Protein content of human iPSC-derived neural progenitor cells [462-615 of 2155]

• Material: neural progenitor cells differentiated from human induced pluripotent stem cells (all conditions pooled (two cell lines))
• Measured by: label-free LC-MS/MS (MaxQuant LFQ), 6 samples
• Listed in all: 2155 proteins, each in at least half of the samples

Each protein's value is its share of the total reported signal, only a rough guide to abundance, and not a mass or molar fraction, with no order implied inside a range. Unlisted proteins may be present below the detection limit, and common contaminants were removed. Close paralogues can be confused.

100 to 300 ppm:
• AARS1
• ABAT
• ACO2
• ACP1
• ACTR3
• ADH5
• AKR1A1
• ALDOC
• API5
• ARCN1
• ARL3
• ATP2A2
• ATP6V1A
• ATP6V1B2
• C1QBP
• CAMK2D
• CAPZA2
• CBX1
• CDC42
• CDK1
• CENPV
• COPA
• COPB2
• COX5A
• COX6B1
• CRIP2
• CSNK2A1/CSNK2A3
• CSRP2
• CTNNA1
• CTNNB1
• DBI
• DDAH1
• DDB1
• DDOST
• DEK
• DYNC1I2
• DYNLL2/DYNLL1
• EFTUD2
• EIF2S3/EIF2S3B
• EIF3C/EIF3CL
• EIF3I
• EIF4B
• EIF4G1
• EIF6
• EPRS1
• FBL
• FKBP3
• FSTL1
• GARS1
• GCN1
• GMPS
• GRB2
• H1-10
• HADH
• HADHA
• HK1
• HNRNPUL1
• HSD17B10
• IMMT
• IMPDH2
• INA
• IPO9
• ISYNA1
• KHDRBS1
• KIF5B
• KIF5C
• KLC1
• LDHA
• LSM8
• MACF1
• MACROH2A2
• MANF
• MCM3
• MCM7
• MTPN
• NARS1
• NCALD
• NEDD8
• NIPSNAP1
• NUDC
• NUTF2
• PABPN1/BCL2L2
• PAFAH1B2
• PAK2
• PDCD5
• PFDN2
• PGRMC1
• PMPCA
• PPP2CA
• PRMT1
• PRPF8
• PSMA2
• PSMA3
• PSMA4
• PSMB5
• PSMB6
• PSMC5
• PSMD1
• PSMD13
• PSMD4
• PSME2
• PUF60
• Q6ZTK2 – Putative uncharacterized protein LOC400499
• RAB6A
• RAC1/RAC3/RAC2
• RAD23B
• RBM14
• RBP1
• RHOA/RHOC
• RP1
• RPL18
• RPL19
• RPL23
• RPL26/RPL26L1
• RPL27
• RPL28
• RPL31
• RPL32
• RPL34
• RPL35A
• RPS21
• RPS23
• RPS27/RPS27L
• RTCB
• SAE1
• SCRN1
• SF1
• SF3A3
• SF3B1
• SFXN1
• SLC25A5
• SMARCA5
• SMARCC1
• SRSF10
• STRAP
• SUPT16H
• TAF15
• TAGLN2
• TAGLN3
• THRAP3
• TMSB15B/TMSB15A
• TPR
• TXNRD1
• U2AF1/U2AF1L4
• UBA2
• UBAP2L
• UBE2L3
• UBE2V2
• UGGT1
• UQCRC1
• VARS1
• VPS35
• XPO1
• YARS1